# PE 14:0_22:5

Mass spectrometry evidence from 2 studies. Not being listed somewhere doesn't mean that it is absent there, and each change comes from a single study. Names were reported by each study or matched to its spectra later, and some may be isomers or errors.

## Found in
  MCF-7 cells (Homo sapiens) — 1 study
  T-47D cells (Homo sapiens) — 1 study
  bone marrow-derived macrophages (Mus musculus) — 1 study

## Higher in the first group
  TLR2 ligand (24 h) vs untreated [bone marrow-derived macrophages differentiated in culture from C57BL/6J mice]: 1.6-fold (n=4)
  TLR4 ligand (24 h) vs untreated [bone marrow-derived macrophages differentiated in culture from C57BL/6J mice]: 1.6-fold (n=4)
  TLR7 ligand (24 h) vs untreated [bone marrow-derived macrophages differentiated in culture from C57BL/6J mice]: 2.3-fold (n=4)
  TLR9 ligand (24 h) vs untreated [bone marrow-derived macrophages differentiated in culture from C57BL/6J mice]: 2.6-fold (n=4)